**Pseudomonas putida PP_2736 – Amine oxidase domain-containing protein**

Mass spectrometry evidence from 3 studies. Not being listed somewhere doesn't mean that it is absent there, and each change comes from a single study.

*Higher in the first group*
cells of engineered Pseudomonas putida KT2440 strains; evolved strain LSM1 vs parental strain JE3692, both in glucose minimal medium: 1.8× (n=4)
Pseudomonas putida KT2440 wild-type cells carrying plasmid pTE518; 2 g/L isoprenol vs glucose: 4.7× (n=2)
rhamnolipid-producing Pseudomonas putida JAG1 (KT2440 derivative) cells grown in M9 mineral medium; acetate vs glucose as sole carbon source: 3× (n=5)